Os02g0768600 (inorganic diphosphatase) in Oryza sativa

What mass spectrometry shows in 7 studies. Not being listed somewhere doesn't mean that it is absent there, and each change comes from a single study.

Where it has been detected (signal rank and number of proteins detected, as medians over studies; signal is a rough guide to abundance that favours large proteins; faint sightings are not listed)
• shoot (Oryza sativa with Rhizoctonia solani) — #140 of 4300 (1 study)
• shoot — #150 of 4300 (1 study)
• leaf — #230 of 7500 (5 studies, 140 to 1900)
• cultured cells — #200 of 1900 (1 study)
• leaf (Oryza sativa with Schizotetranychus oryzae) — #170 of 510 (1 study)
• seed — #1200 of 6000 (1 study)

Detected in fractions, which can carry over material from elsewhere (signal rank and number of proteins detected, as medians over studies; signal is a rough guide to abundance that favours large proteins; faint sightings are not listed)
• shoot, extracellular vesicles — #1100 of 3900 (1 study)

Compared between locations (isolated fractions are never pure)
• seed vs leaf, in Oryza sativa: 2.7-fold lower (n=3)